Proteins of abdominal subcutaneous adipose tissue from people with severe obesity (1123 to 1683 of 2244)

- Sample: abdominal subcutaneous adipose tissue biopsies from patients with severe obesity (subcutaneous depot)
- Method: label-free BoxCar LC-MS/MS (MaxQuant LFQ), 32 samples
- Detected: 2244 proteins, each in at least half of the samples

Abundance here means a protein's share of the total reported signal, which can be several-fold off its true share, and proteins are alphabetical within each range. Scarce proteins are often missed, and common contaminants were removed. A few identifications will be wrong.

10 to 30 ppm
- ABHD15
- ACACA
- ACAD9
- ACADSB
- ACAT2
- ACOT13
- ACOT9
- ACSS1
- ACY1
- ADAM10
- ADD3
- ADIPOQ
- ALDH16A1
- ALDH1B1
- AMPD3
- ANK2
- ANKFY1
- ANO6
- ANP32A
- AOX1
- AP1B1
- AP2M1
- AP2S1
- AP3B1
- APBB1IP
- APOC2
- APOL1
- APOM
- APOOL
- ARPC1A
- ARPC3
- ATP1B3
- BANF1
- BCAP29
- BCLAF1
- BIN1
- BST1
- C1QA
- C1QBP
- C1R
- C2CD2
- CA3
- CAB39
- CAMK1
- CARS1
- CARS2
- CCDC47
- CD200
- CD248
- CD63
- CDC37
- CDC42BPB
- CDIPT
- CFI
- CFL2
- CLMP
- CLPP
- CLTA
- CNN3
- CNOT1
- CNTFR
- COASY
- COBLL1
- COL14A1
- COPE
- COPS2
- COPS3
- COPS4
- COQ9
- COX6A1
- CPNE1
- CPPED1
- CPSF6
- CRAT
- CRIP2
- CSDE1
- CTNND1
- CTSC
- CUTA
- CYBA
- CZIB
- DAD1
- DCTN4
- DDI2
- DERA
- DHRS1
- DNAJA1
- DNAJC13
- DNM1L
- DPP3
- DYSF
- ECPAS
- EIF2S2
- EIF3C/EIF3CL
- EIF3E
- EIF3L
- EIF4A3
- ELANE
- ELOB
- EMC1
- EML1
- EPB41L1
- ERP29
- EXOC2
- EZR
- FAHD2A
- FAM114A1
- FAM162A
- FBL
- FCGRT
- FDPS
- FERMT3
- FIS1
- FN3KRP
- FOLR2
- G3BP1
- GARS1
- GBF1
- GCN1
- GFM1
- GHITM
- GLG1
- GLRX3
- GMFB
- GNAI3
- GNG5
- GNPDA1
- GPD2
- GPS1
- GRB2
- GRIPAP1
- GSR
- GSS
- GYG2
- GYS1
- HACD2
- HDLBP
- HLA-B
- HMGCL
- HNRNPR
- HNRNPUL1
- HRAS
- HYDIN
- IARS1
- ICAM1
- IDH3G
- IGHV3-30-5/IGHV3-30/IGHV3-23
- IGKV3D-15
- IMPDH2
- INTS7
- IPO7
- IQGAP2
- ISG15
- IVD
- JCHAIN
- KANK4
- KARS1
- KGD4
- KHSRP
- KLC1
- KPNA1
- KPNA4
- KRT18
- LHPP
- LIMCH1
- LRRC47
- LRRC59
- LXN
- MCCC2
- ME2
- MMRN2
- MPDU1
- MPP1
- MT-ATP8
- MTAP
- MTARC2
- MTX2
- MYDGF
- MYO1B
- MYO6
- NAMPT
- NAP1L1
- NAP1L4
- NAXE
- NCKAP1
- NCLN
- NDUFA12
- NDUFA5
- NDUFA8
- NDUFAB1
- NDUFB4
- NDUFC2/NDUFC2-KCTD14
- NDUFS2
- NDUFS8
- NEXN
- NFKB1
- NIPSNAP2
- NME3
- NOC4L
- NOMO2
- NPTN
- NSFL1C
- NTM
- NUDC
- OCIAD1
- OLFML1
- OPLAH
- OXSR1
- PAICS
- PARP1
- PBXIP1
- PCCA
- PCCB
- PEF1
- PF4/PF4V1
- PFKM
- PGM5
- PITHD1
- PITPNA
- PLVAP
- PNPLA2
- POFUT1
- POLR2B
- PON2
- PPA2
- PPP1CB
- PPP1R7
- PPP2R2A
- PPP3CB
- PREB
- PREP
- PRKAR1A
- PRKCD
- PRMT5
- PRPF19
- PRPF8
- PSMD14
- PSMD4
- PSMD9
- PTGIS
- PTMA
- PTPA
- PTPRF
- PURA
- PYGM
- Q6ZTK2 – Putative uncharacterized protein LOC400499
- RAB3GAP2
- RAB5A
- RAB8A
- RAD23A
- RALB
- RALY
- RANBP1
- RAP2B
- RAP2C
- RARS1
- RASIP1
- RBP7
- RCN1
- RDX
- RECQL
- RMDN3
- RNPEP
- ROCK2
- RPL19
- RPL24
- RPL32
- RPS15A
- RPS24
- RPS29
- RUVBL2
- SAMM50
- SAR1B
- SARS1
- SARS2
- SCAMP2
- SCD
- SCP2
- SEC11A
- SEC13
- SEC23A
- SEC62
- SEL1L
- SEPTIN9
- SERPINA6
- SET
- SF3B1
- SF3B3
- SFXN1
- SFXN3
- SGCG
- SH3BGRL3
- SH3KBP1
- SKIC2
- SLC16A7
- SLC27A1
- SLC27A3
- SMC3
- SNCA
- SNRPD1
- SNX18
- SNX5
- SNX6
- SNX9
- SORBS3
- SPECC1L
- SRSF3
- STAB1
- STIM1
- STOML2
- STUB1
- STX12
- SULT1A4/SULT1A3
- SYNE2
- TARS1
- TBC1D5
- THEM6
- TJP1
- TMED2
- TNS2
- TOLLIP
- TOM1
- TRIM25
- TRIO
- TST
- TWF2
- TXNL1
- UACA
- UBA6
- UBR4
- UFL1
- UGDH
- UNC45A
- UPF1
- VAC14
- VAMP3
- VPS13D
- VPS4B
- XPNPEP1
- YARS1

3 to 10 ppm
- ABI1
- ABLIM1
- ACSS3
- ADSL
- AFG3L2
- AGL
- AGPS
- AIMP1
- AKAP1
- ALDH5A1
- ALPL
- APEX1
- ARL6IP1
- ARRB1
- BAG6
- BCL2L13
- BPNT2
- BTNL9
- C8B
- CAD
- CAPN5
- CASK
- CCAR2
- CD46
- CDC5L
- CHMP6
- CISD1
- CLCC1
- CLMN
- COPS5
- COPS6
- COQ6
- COX6B1
- CSNK2A2
- CYBC1
- DBN1
- DBT
- DCAKD
- DCTN3
- DDR2
- DDX6
- DHODH
- DIAPH2
- DNAJA2
- DNAJC3
- DNPH1
- DPYD
- DTYMK
- DUSP3
- DUT
- DYNC1LI1
- ECHDC3
- ECI2
- EIF4E
- EIF5
- EIF5B
- EMD
- EMILIN2
- EML3
- EPHX2
- EPPK1
- EPS15
- ERLIN1
- ETF1
- EXOC3
- FAM98B
- FARSA
- FARSB
- FDXR
- FECH
- FKBP3
- FKBP9
- FLII
- FNTA
- FUBP3
- FUNDC2
- GART
- GET3
- GOLGB1
- GOT1
- GSPT1
- GYG1
- GYPA
- HDGF
- HDHD2
- HEATR1
- HEPACAM
- HEXB
- HGS
- HIP1
- HLA-DPA1
- HMBS
- HMGA1
- HMOX1
- HNRNPH3
- HPCAL1
- HSD17B11
- IDH3B
- IFI16
- IFI30
- IGF2R
- INPP5K
- ISOC2
- IST1
- ITGA5
- ITGB5
- ITPRID2
- LBP
- LMAN2
- LPL
- LRRFIP1
- LYPLAL1
- LYZ
- M6PR
- MAP2K2
- MAT2A
- MAVS
- MCCC1
- MECP2
- METAP2
- MME
- MPRIP
- MRC2
- MT-CO3
- MTDH
- MYLK
- NANS
- NBEAL1
- NDUFA7
- NDUFB7
- NDUFS7
- NDUFV2
- NEK7
- NIBAN2
- NIT1
- NMT2
- NOP56
- NPEPL1
- NT5DC1
- NUDT5
- NUP93
- PAK2
- PALLD
- PCK1
- PCK2
- PCYT2
- PDHX
- PDLIM5
- PDLIM7
- PEX19
- PFAS
- PHPT1
- PHYKPL
- PIK3CA
- PLA2G4A
- PLOD3
- PLPP1
- PPP1CA
- PSMB8
- PTGES2
- PTPRA
- PXN
- RAB35
- RBM14
- RELA
- RIC8A
- RMDN1
- RNF213
- RO60
- RPIA
- RPS21
- RPS28
- RRAGC
- S100A1
- SCIN
- SCO1
- SCRIB
- SF3A1
- SF3B2
- SGCB
- SIGLEC1
- SKIC8
- SLC25A12
- SLC29A1
- SLC3A2
- SLC44A2
- SLFN5
- SNRNP200
- SNRPA
- SNRPD2
- SORT1
- SPAG9
- SRP54
- SRP68
- SRPRB
- SRSF1
- STT3A
- STT3B
- STXBP3
- SUN1
- SUOX
- SYNE3
- TAP2
- TAPBP
- TARDBP
- TBC1D9B
- TDRD7
- TFG
- TK2
- TMCO1
- TMPO
- TMX4
- TPPP3
- TRIOBP
- TTLL12
- UBXN4
- UCHL3
- VTI1B
- WNK1
- YAP1
- YKT6